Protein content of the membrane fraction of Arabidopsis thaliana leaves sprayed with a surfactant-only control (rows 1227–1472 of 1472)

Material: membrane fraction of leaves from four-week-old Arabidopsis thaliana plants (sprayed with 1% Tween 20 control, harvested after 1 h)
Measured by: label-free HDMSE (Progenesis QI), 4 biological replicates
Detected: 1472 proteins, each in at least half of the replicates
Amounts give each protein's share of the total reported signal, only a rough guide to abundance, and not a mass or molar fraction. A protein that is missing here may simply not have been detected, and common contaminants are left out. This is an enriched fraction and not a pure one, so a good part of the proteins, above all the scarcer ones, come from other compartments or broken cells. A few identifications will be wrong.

1227. Uncharacterized protein At3g62530 (At3g62530) [56 ppm]
1228. Pumilio homolog 23 (APUM23) [56 ppm, annotated in: nucleus and nucleolus]
1229. Wall-associated receptor kinase 1 (WAK1) [56 ppm, annotated in: membrane]
1230. Disease resistance protein (TIR-NBS-LRR class) family (At1g72860) [55 ppm]
1231. Phosphoglycerate mutase family protein (At5g62840) [55 ppm]
1232. Phosphoethanolamine N-methyltransferase 3 (NMT3) [55 ppm, annotated in: cytoplasm]
1233. Chaperone protein ClpB4, mitochondrial (CLPB4) [55 ppm, annotated in: mitochondrion]
1234. FT-interacting protein 4 (FTIP4/FTIP3) [54 ppm, annotated in: endoplasmic reticulum and cytoplasm]
1235. Large ribosomal subunit protein uL13w (RPL13AD) [54 ppm]
1236. cysteine synthase (At1g55880) [54 ppm]
1237. D-3-phosphoglycerate dehydrogenase 2, chloroplastic (PGDH2) [54 ppm, annotated in: plastid and chloroplast]
1238. Small ribosomal subunit protein uS17z (RPS11A/RPS11B/RPS11C) [54 ppm, annotated in: cytoplasm]
1239. Glycine--tRNA ligase, chloroplastic/mitochondrial 2 (EDD1) [54 ppm, annotated in: plastid and chloroplast]
1240. Thioredoxin domain-containing protein 9 homolog (At2g18990) [54 ppm]
1241. Nuclear intron maturase 2, mitochondrial (NMAT2) [54 ppm, annotated in: mitochondrion]
1242. Probable N-acetyl-gamma-glutamyl-phosphate reductase, chloroplastic (At2g19940) [53 ppm, annotated in: plastid and chloroplast]
1243. Large ribosomal subunit protein uL10x (RPP0C) [53 ppm]
1244. Protein TAB2 homolog, chloroplastic (ATAB2) [53 ppm, annotated in: plastid and chloroplast]
1245. Chaperone protein dnaJ 3 (ATJ3/ATJ2) [53 ppm, annotated in: membrane]
1246. Probable inactive ATP-dependent zinc metalloprotease FTSHI 4, chloroplastic (FTSHI4) [53 ppm, annotated in: plastid and chloroplast]
1247. AT1G58220.1 [53 ppm]
1248. G-type lectin S-receptor-like serine/threonine-protein kinase At1g61440 (At1g61440) [53 ppm, annotated in: cell membrane]
1249. Subtilisin-like protease SBT1.9 (SBT1.9) [53 ppm, annotated in: secreted]
1250. ATP-citrate synthase beta chain protein 1 (ACLB-1) [53 ppm, annotated in: cytoplasm and cytosol]
1251. Violaxanthin de-epoxidase, chloroplastic (VDE1) [53 ppm, annotated in: plastid and chloroplast]
1252. At1g64330 (At1g64330) [53 ppm]
1253. Pectinesterase, putative (At1g76160) [53 ppm]
1254. O-methyltransferase family protein (At4g35150) [53 ppm]
1255. 14-3-3-like protein GF14 iota (GRF12/GRF9) [52 ppm, annotated in: nucleus and cytoplasm]
1256. Pyrophosphate--fructose 6-phosphate 1-phosphotransferase subunit beta 2 (PFP-BETA2) [52 ppm, annotated in: cytoplasm]
1257. Bifunctional aspartokinase/homoserine dehydrogenase 1, chloroplastic (AKHSDH1) [51 ppm, annotated in: plastid and chloroplast]
1258. Mannan endo-1,4-beta-mannosidase 6 (MAN6) [51 ppm, annotated in: secreted]
1259. Sugar transport protein 13 (STP13) [50 ppm, annotated in: cell membrane]
1260. Receptor protein kinase-like protein ZAR1 (ZAR1) [50 ppm, annotated in: cell membrane]
1261. Receptor-like serine/threonine-protein kinase At4g25390 (At4g25390) [50 ppm, annotated in: cell membrane]
1262. Sphingosine kinase 2 (SPHK2) [50 ppm, annotated in: vacuole]
1263. Phosphomannomutase (PMM) [50 ppm, annotated in: cytoplasm]
1264. Large ribosomal subunit protein eL14z (RPL14A/RPL14B) [50 ppm]
1265. Ras-related protein RABA2a (RABA2A) [49 ppm, annotated in: endosome membrane and Golgi]
1266. Expressed protein (At2g26340) [49 ppm]
1267. 24-methylenesterol C-methyltransferase 2 (SMT2) [49 ppm]
1268. Ras-related protein RABG3a (RABG3A) [49 ppm, annotated in: cell membrane]
1269. Ras-related small GTP-binding family protein (At1g02620) [48 ppm]
1270. UDP-glycosyltransferase 88A1 (UGT88A1) [48 ppm]
1271. Selenium-binding protein 1 (SBP1) [48 ppm]
1272. Tubby-like F-box protein 6 (TULP6) [48 ppm]
1273. 26S proteasome regulatory subunit 6A homolog B (RPT5B/RPT5A) [48 ppm, annotated in: cytoplasm and nucleus]
1274. AT5G35917.1 [48 ppm]
1275. Heat shock 70 kDa protein BIP3 (BIP3/AtMg01220) [48 ppm, annotated in: endoplasmic reticulum and nucleus]
1276. G-type lectin S-receptor-like serine/threonine-protein kinase At1g61370 (At1g61370) [48 ppm, annotated in: cell membrane]
1277. Prohibitin-4, mitochondrial (PHB4/PHB3) [47 ppm, annotated in: mitochondrion]
1278. Probable methyltransferase PMT8 (At1g04430) [47 ppm, annotated in: Golgi]
1279. Copper transporter 5 (COPT5) [47 ppm, annotated in: membrane]
1280. Serpin-Z3 (At2g26390) [46 ppm]
1281. Probable protein phosphatase 2C 20 (PPC3-1.2/At4g28400) [46 ppm]
1282. Small ribosomal subunit protein mS47 (At4g31810) [46 ppm, annotated in: mitochondrion]
1283. Large ribosomal subunit protein uL13y (RPL13AB) [46 ppm]
1284. RNA-binding protein CP29B, chloroplastic (CP29B) [46 ppm, annotated in: plastid and chloroplast]
1285. ABC transporter G family member 39 (ABCG39) [46 ppm, annotated in: membrane]
1286. Omega-6 fatty acid desaturase, chloroplastic (FAD6) [46 ppm, annotated in: plastid and chloroplast]
1287. Ras-related protein RABG3b (RABG3B) [46 ppm, annotated in: cell membrane]
1288. Golgin (At3g50430) [46 ppm]
1289. Disease resistance protein RPP4 (RPP4) [46 ppm]
1290. Phospholipid-transporting ATPase 6 (ALA6) [45 ppm, annotated in: cell membrane and endomembrane system]
1291. ABC transporter B family member 3 (ABCB3) [45 ppm, annotated in: membrane]
1292. Cytochrome P450 84A1 (CYP84A1) [45 ppm, annotated in: membrane]
1293. Probable 3-hydroxyisobutyrate dehydrogenase-like 3, mitochondrial (At1g71180) [45 ppm, annotated in: mitochondrion]
1294. ATP synthase subunit d, mitochondrial (At3g52300) [45 ppm, annotated in: mitochondrion]
1295. Probable inactive receptor kinase At1g27190 (At1g27190) [44 ppm, annotated in: membrane]
1296. At4g39235 (At4g39235) [44 ppm]
1297. Threonine--tRNA ligase, mitochondrial 1 (THRRS) [44 ppm, annotated in: mitochondrion and cytoplasm]
1298. G-type lectin S-receptor-like serine/threonine-protein kinase CES101 (CES101) [44 ppm, annotated in: cell membrane]
1299. Proline--tRNA ligase, chloroplastic/mitochondrial (OVA6) [44 ppm, annotated in: plastid and chloroplast]
1300. Probable cinnamyl alcohol dehydrogenase 9 (CAD9) [44 ppm]
1301. Protein TRANSPARENT TESTA GLABRA 1 (TTG1) [44 ppm, annotated in: cytoplasm]
1302. Ras-related protein RABE1a (RABE1A) [44 ppm, annotated in: Golgi and cell membrane]
1303. Probable receptor-like protein kinase At2g47060 (At2g47060/CARK1) [43 ppm]
1304. 26S proteasome non-ATPase regulatory subunit 8 homolog A (RPN12A) [43 ppm]
1305. (thale cress) hypothetical protein (At3g48140) [43 ppm]
1306. Small ribosomal subunit protein uS8c (rps8) [43 ppm, annotated in: plastid and chloroplast]
1307. Aspartate--tRNA ligase 2, cytoplasmic (IBI1) [43 ppm, annotated in: cytoplasm and cytosol]
1308. Protein TIC 100 (TIC100) [43 ppm, annotated in: plastid and chloroplast]
1309. Ras-related protein RABE1c (RABE1C/RABE1D) [43 ppm, annotated in: Golgi and cell membrane]
1310. Phosphoglucan phosphatase DSP4, chloroplastic (DSP4) [43 ppm, annotated in: plastid and chloroplast]
1311. (thale cress) hypothetical protein (At1g48310) [43 ppm]
1312. Ras-related protein RABA3 (RABA3/RABA6B/RABA6A/…) [43 ppm, annotated in: endosome membrane and Golgi]
1313. Pyruvate dehydrogenase E1 component subunit alpha-1, mitochondrial (E1 ALPHA) [43 ppm, annotated in: mitochondrion]
1314. Glucan endo-1,3-beta-glucosidase 5 (At4g31140) [42 ppm, annotated in: cell membrane]
1315. 3-oxoacyl-[acyl-carrier-protein] reductase, chloroplastic (At1g24360) [42 ppm, annotated in: plastid and chloroplast]
1316. Large ribosomal subunit protein uL2x (RPL8C) [42 ppm]
1317. Sec-independent protein translocase protein TATB, chloroplastic (TATB) [41 ppm, annotated in: plastid and chloroplast]
1318. Uncharacterized protein (At2g34310) [41 ppm]
1319. AT2G46550 protein (At2g46550) [41 ppm]
1320. Signal peptidase complex subunit 2 (At2g39960) [41 ppm, annotated in: endoplasmic reticulum]
1321. Probable ribose-5-phosphate isomerase 2 (RPI2) [40 ppm, annotated in: cytoplasm]
1322. ATP-dependent 6-phosphofructokinase 3 (PFK3/PFK7) [40 ppm, annotated in: cytoplasm]
1323. Leucine aminopeptidase 1 (LAP1) [40 ppm, annotated in: cytoplasm]
1324. Peptide chain release factor APG3, chloroplastic (APG3) [40 ppm, annotated in: plastid and chloroplast]
1325. Heat stress transcription factor B-4 (HSFB4) [40 ppm, annotated in: cytoplasm and nucleus]
1326. Ferritin-2, chloroplastic (FER2) [40 ppm, annotated in: plastid and chloroplast]
1327. Protoporphyrinogen oxidase 1, chloroplastic (PPOX1) [39 ppm, annotated in: plastid and chloroplast]
1328. Ras-related protein RABA4d (RABA4D) [39 ppm, annotated in: cytoplasmic vesicle membrane]
1329. Glutamate-1-semialdehyde 2,1-aminomutase 1, chloroplastic (GSA1) [39 ppm, annotated in: plastid and chloroplast]
1330. AT4G37030.1 [39 ppm]
1331. ER membrane protein complex subunit 10 (At1g65270) [39 ppm]
1332. Beta-amylase 2, chloroplastic (BAM2) [39 ppm, annotated in: plastid and chloroplast]
1333. Allene oxide cyclase 2, chloroplastic (AOC2) [39 ppm, annotated in: plastid and chloroplast]
1334. Stress-response A/B barrel domain-containing protein At5g22580 (At5g22580) [39 ppm]
1335. Heat shock 70 kDa protein 18 (HSP70-18) [39 ppm]
1336. Receptor-like protein kinase At5g59670 (At5g59670) [39 ppm, annotated in: cell membrane]
1337. Protein CDC73 homolog (CDC73) [39 ppm, annotated in: nucleus]
1338. Dimethylallyl, adenosine tRNA methylthiotransferase (At1g62780) [38 ppm]
1339. Peroxidase 42 (PER42) [38 ppm, annotated in: secreted]
1340. Phosphatidylinositol 4-kinase alpha 1 (PI4KA1) [37 ppm, annotated in: membrane and cytoplasm]
1341. BTB/POZ domain-containing protein At5g66560 (At5g66560) [37 ppm]
1342. Calcium-dependent protein kinase 3 (CPK3) [37 ppm, annotated in: cytoplasm and nucleus]
1343. Protein VASCULAR ASSOCIATED DEATH 1, chloroplastic (VAD1) [37 ppm, annotated in: membrane and plastid]
1344. Probable leucine-rich repeat receptor-like protein kinase At2g28990 (At2g28990) [36 ppm, annotated in: membrane]
1345. SIN-like family protein (At5g49530) [36 ppm]
1346. Glutamate--glyoxylate aminotransferase 1 (GGAT1/GGAT2) [36 ppm, annotated in: peroxisome]
1347. Nascent polypeptide-associated complex subunit alpha-like protein 3 (At5g13850) [36 ppm]
1348. Cysteine-rich receptor-like protein kinase 15 (CRK15) [35 ppm, annotated in: membrane]
1349. Beta-glucosidase 4 (BGLU4) [35 ppm]
1350. Small ribosomal subunit protein eS7x (RPS7C) [35 ppm]
1351. Cyclin-dependent kinase E-1 (CDKE-1) [35 ppm, annotated in: nucleus]
1352. Pentatricopeptide repeat-containing protein At5g09450, mitochondrial (At5g09450) [35 ppm, annotated in: mitochondrion]
1353. Aspartate--tRNA ligase 1, cytoplasmic (At4g26870) [35 ppm, annotated in: cytoplasm and cytosol]
1354. Beta-glucosidase 16 (BGLU16) [35 ppm]
1355. Serine/threonine-protein kinase STY8 (STY8/STY17/STY46) [35 ppm, annotated in: cytoplasm and cytosol]
1356. Sec-independent protein translocase protein TATC, chloroplastic (TATC) [35 ppm, annotated in: plastid and chloroplast]
1357. Peptidyl-prolyl cis-trans isomerase CYP37, chloroplastic (CYP37) [35 ppm, annotated in: plastid and chloroplast]
1358. AT3G11070.1 [34 ppm]
1359. Calcium-dependent protein kinase 24 (CPK24) [34 ppm, annotated in: membrane]
1360. Kinesin-like protein KIN-7F (KIN7F) [34 ppm]
1361. Probable membrane metalloprotease ARASP2, chloroplastic (ARASP2/ARASP) [34 ppm, annotated in: plastid and chloroplast]
1362. Temperature-induced lipocalin-1 (TIL) [34 ppm, annotated in: cell membrane and cytoplasm]
1363. 26S proteasome non-ATPase regulatory subunit 6 homolog (RPN7) [33 ppm]
1364. non-specific serine/threonine protein kinase (At2g39110) [33 ppm]
1365. AT3G56630.1 [32 ppm]
1366. Ras-related protein RABG2 (RABG2) [32 ppm, annotated in: cell membrane]
1367. L-ascorbate peroxidase S, chloroplastic/mitochondrial (APXS) [32 ppm, annotated in: mitochondrion and plastid]
1368. Serine/arginine-rich-splicing factor SR34 (SR34) [32 ppm, annotated in: nucleus and nucleoplasm]
1369. Hypersensitive-induced response protein 1 (HIR1) [32 ppm, annotated in: cell membrane]
1370. Cytochrome P450 (At4g12300) [31 ppm]
1371. G-type lectin S-receptor-like serine/threonine-protein kinase At1g11300 (At1g11300) [31 ppm, annotated in: cell membrane]
1372. ADP,ATP carrier protein 2, chloroplastic (AATP2) [31 ppm, annotated in: plastid and chloroplast]
1373. Large ribosomal subunit protein uL11z (RPL12A) [31 ppm]
1374. Probable protein phosphatase 2C 9 (At1g22280) [30 ppm, annotated in: nucleus]
1375. Nitrilase 2 (NIT2) [30 ppm, annotated in: cell membrane]
1376. Aldehyde dehydrogenase family 2 member C4 (ALDH2C4) [29 ppm, annotated in: cytoplasm and cytosol]
1377. Serine/arginine-rich splicing factor RSZ22A (RSZ22A) [29 ppm, annotated in: nucleus]
1378. Selenoprotein O (At5g13030) [29 ppm]
1379. Eukaryotic translation initiation factor 3 subunit B (TIF3B1) [29 ppm, annotated in: cytoplasm]
1380. Pyrophosphate--fructose 6-phosphate 1-phosphotransferase subunit alpha 2 (PFP-ALPHA2) [28 ppm, annotated in: cytoplasm]
1381. Cytochrome P450 71B11 (CYP71B11) [28 ppm, annotated in: membrane]
1382. Aspartate aminotransferase, cytoplasmic isozyme 2 (ASP4) [28 ppm, annotated in: cytoplasm]
1383. AT1G62110.1 [28 ppm]
1384. Leucine-rich repeat receptor-like serine/threonine/tyrosine-protein kinase SOBIR1 (SOBIR1) [28 ppm, annotated in: cell membrane]
1385. Putative cyclic nucleotide-gated ion channel 19 (CNGC19) [28 ppm, annotated in: cell membrane]
1386. Phosphoethanolamine N-methyltransferase 2 (NMT2) [27 ppm, annotated in: cytoplasm]
1387. Uncharacterized protein (At1g23170) [27 ppm]
1388. ATP-dependent Clp protease proteolytic subunit-related protein 4, chloroplastic (CLPR4) [26 ppm, annotated in: plastid and chloroplast]
1389. Ammonium transporter 1 member 1 (AMT1-1/AMT1-4) [26 ppm, annotated in: cell membrane]
1390. NADP-dependent oxidoreductase domain-containing protein (At1g59960) [26 ppm]
1391. Argininosuccinate synthase, chloroplastic (At4g24830) [26 ppm, annotated in: plastid and chloroplast]
1392. ATPase 7, plasma membrane-type (AHA7) [25 ppm, annotated in: membrane]
1393. Glyceraldehyde-3-phosphate dehydrogenase GAPC1, cytosolic (GAPC1) [25 ppm, annotated in: cytoplasm and nucleus]
1394. Isocitrate dehydrogenase [NADP], chloroplastic/mitochondrial (At5g14590) [25 ppm, annotated in: plastid and chloroplast]
1395. Serine/threonine-protein phosphatase 2A 65 kDa regulatory subunit A beta isoform (PP2AA2) [24 ppm, annotated in: cytoplasm and cytosol]
1396. ATP-dependent zinc metalloprotease FTSH 4, mitochondrial (FTSH4) [24 ppm, annotated in: mitochondrion]
1397. UDP-D-apiose/UDP-D-xylose synthase 1 (AXS1) [24 ppm, annotated in: cytoplasm]
1398. Polyribonucleotide nucleotidyltransferase 1, chloroplastic (PNP1) [24 ppm, annotated in: plastid and chloroplast]
1399. Glutamyl-tRNA(Gln) amidotransferase subunit A, chloroplastic/mitochondrial (GATA) [24 ppm, annotated in: mitochondrion and plastid]
1400. Alpha-amylase 3, chloroplastic (AMY3) [23 ppm, annotated in: plastid and chloroplast]
1401. Probable protein phosphatase 2C 74 (At5g36250) [23 ppm, annotated in: cell membrane]
1402. Lactoylglutathione lyase GLX1 (GLX1) [22 ppm]
1403. Large ribosomal subunit protein eL28y (RPL28C) [22 ppm]
1404. ATP-citrate synthase beta chain protein 2 (ACLB-2) [22 ppm, annotated in: cytoplasm and cytosol]
1405. Protein STRICTOSIDINE SYNTHASE-LIKE 5 (SSL5) [22 ppm, annotated in: vacuole]
1406. Signal recognition particle subunit SRP54 3 (SRP-54C) [22 ppm, annotated in: cytoplasm and endoplasmic reticulum]
1407. Nuclear intron maturase 1, mitochondrial (NMAT1) [22 ppm, annotated in: mitochondrion]
1408. UDP-arabinopyranose mutase 2 (RGP2/RGP3) [21 ppm, annotated in: cytoplasm and cytosol]
1409. 3-phosphoshikimate 1-carboxyvinyltransferase, chloroplastic (At2g45300) [21 ppm, annotated in: plastid and chloroplast]
1410. AT1G74910.1 [21 ppm]
1411. Protein CURVATURE THYLAKOID 1B, chloroplastic (CURT1B) [20 ppm, annotated in: plastid and chloroplast]
1412. Protein CONTINUOUS VASCULAR RING 1 (COV1/LCV1) [19 ppm, annotated in: membrane]
1413. Protein CHLOROPLAST J-LIKE DOMAIN 1, chloroplastic (CJD1) [19 ppm, annotated in: plastid and chloroplast]
1414. Peroxiredoxin Q, chloroplastic (PRXQ) [19 ppm, annotated in: plastid and chloroplast]
1415. Gamma carbonic anhydrase 3, mitochondrial (GAMMACA3) [18 ppm, annotated in: mitochondrion]
1416. Vitellogenin-like protein (At3g06868) [18 ppm]
1417. Methylesterase 2 (MES2) [17 ppm]
1418. Pectin acetylesterase 7 (PAE7) [17 ppm, annotated in: secreted and cell wall]
1419. Phosphomethylpyrimidine synthase, chloroplastic (THIC) [16 ppm, annotated in: plastid and chloroplast]
1420. AT3G52230.1 [16 ppm]
1421. Haloacid dehalogenase-like hydrolase domain-containing protein At4g39970 (At4g39970) [16 ppm, annotated in: plastid and chloroplast]
1422. NAP1-related protein 1 (NRP1) [16 ppm, annotated in: cytoplasm and nucleus]
1423. Amine oxidase domain-containing protein (At3g23510) [16 ppm]
1424. Rop guanine nucleotide exchange factor 13 (ROPGEF13) [15 ppm]
1425. UDENN domain-containing protein (At5g35560) [14 ppm]
1426. Beta carbonic anhydrase 2, chloroplastic (BCA2) [14 ppm, annotated in: plastid and chloroplast]
1427. Chaperone protein ClpC2, chloroplastic (CLPC2) [14 ppm, annotated in: plastid and chloroplast]
1428. Cytosolic sulfotransferase 17 (SOT17/SOT18) [14 ppm, annotated in: cytoplasm]
1429. Uncharacterized protein (At1g35410) [13 ppm]
1430. MLP-like protein 423 (MLP423) [13 ppm]
1431. UDP-glucose 6-dehydrogenase 4 (UGD4) [13 ppm]
1432. Vesicle-associated membrane protein 711 (VAMP711/VAMP712/VAMP727) [12 ppm, annotated in: vacuole and prevacuolar compartment membrane]
1433. Ras-related protein RABA1c (RABA1C) [12 ppm, annotated in: cell membrane]
1434. Chloroplastic ATP-dependent Clp protease proteolytic subunit 1 (clpP1) [12 ppm, annotated in: plastid and chloroplast]
1435. Probable steroid-binding protein 3 (MP3) [12 ppm, annotated in: nucleus]
1436. Protein PHOX4 (PHOX4) [11 ppm]
1437. Probable DEAD-box ATP-dependent RNA helicase 48 (RH48/RH33) [11 ppm]
1438. Probable serine/threonine-protein kinase PBL11 (PBL11) [11 ppm, annotated in: cell membrane]
1439. Thioredoxin-like protein CDSP32, chloroplastic (CDSP32) [11 ppm, annotated in: plastid and chloroplast]
1440. Glucose-1-phosphate adenylyltransferase large subunit 2, chloroplastic (APL2) [11 ppm, annotated in: plastid and chloroplast]
1441. Squalene epoxidase 4 (SQE4) [11 ppm, annotated in: membrane]
1442. Uncharacterized protein At5g37400 (At5g37400) [10 ppm]
1443. Tubulin beta-7 chain (TUBB7) [10 ppm, annotated in: cytoplasm and cytoskeleton]
1444. Eukaryotic translation initiation factor 3 subunit F (TIF3F1) [10 ppm, annotated in: cytoplasm]
1445. Pentatricopeptide repeat-containing protein At1g03100, mitochondrial (At1g03100) [10 ppm, annotated in: mitochondrion]
1446. Aconitate hydratase 3, mitochondrial (ACO3) [9.3 ppm, annotated in: mitochondrion and cytoplasm]
1447. Uncharacterized protein At1g54890 (At1g54890) [9.3 ppm]
1448. Ras-related protein RABA4a (RABA4A) [8.9 ppm, annotated in: cell membrane]
1449. Peptide methionine sulfoxide reductase B2, chloroplastic (MSRB2) [8.8 ppm, annotated in: plastid and chloroplast]
1450. Pentatricopeptide repeat-containing protein At3g24000, mitochondrial (PCMP-H87) [8.1 ppm, annotated in: mitochondrion]
1451. Eukaryotic initiation factor 4A-2 (TIF4A-2) [7.9 ppm, annotated in: cytoplasm]
1452. Peptidyl-prolyl cis-trans isomerase CYP19-1 (CYP19-1) [7.9 ppm, annotated in: cytoplasm]
1453. Oxygen-evolving enhancer protein 1-1, chloroplastic (PSBO1) [7.8 ppm, annotated in: plastid and chloroplast]
1454. Protochlorophyllide reductase C, chloroplastic (PORC) [7.6 ppm, annotated in: plastid and chloroplast]
1455. Serine hydroxymethyltransferase 2, mitochondrial (SHM2) [7.5 ppm, annotated in: mitochondrion]
1456. Cysteine synthase, mitochondrial (OASC) [7.3 ppm, annotated in: mitochondrion]
1457. Phosphoglucan, water dikinase, chloroplastic (GWD3) [7.3 ppm, annotated in: plastid and chloroplast]
1458. Succinate dehydrogenase [ubiquinone] flavoprotein subunit 2, mitochondrial (SDH1-2) [7.2 ppm, annotated in: mitochondrion]
1459. Coproporphyrinogen-III oxidase 1, chloroplastic (CPX1) [5.9 ppm, annotated in: plastid and chloroplast]
1460. Two-component response regulator ARR7 (ARR7) [5.5 ppm, annotated in: nucleus]
1461. G-type lectin S-receptor-like serine/threonine-protein kinase At1g61360 (At1g61360) [5.2 ppm, annotated in: cell membrane]
1462. Eukaryotic translation initiation factor 5A-2 (ELF5A-2) [4.7 ppm, annotated in: cytoplasm and nucleus]
1463. Putative F-box protein At2g16220 (At2g16220) [4 ppm]
1464. Putative reverse transcriptase/RNA-dependent DNA polymerase (At4g29090) [3.6 ppm]
1465. Asparagine synthetase [glutamine-hydrolyzing] 2 (ASN2) [3.5 ppm]
1466. Abscisic-aldehyde oxidase (AAO3) [2.9 ppm, annotated in: cytoplasm]
1467. DUF1005 family protein (DUF1005) (At4g29310) [2.7 ppm]
1468. SKP1-like protein 1A (SKP1A/SKP1B) [2.5 ppm, annotated in: nucleus and cytoplasm]
1469. AT5G22460.1 [1.7 ppm]
1470. 2-isopropylmalate synthase 1, chloroplastic (IPMS1) [1.3 ppm, annotated in: plastid and chloroplast]
1471. DNA repair metallo-beta-lactamase family protein (At1g19025) [1.1 ppm]
1472. At2g45180 (At2g45180) [0.13 ppm]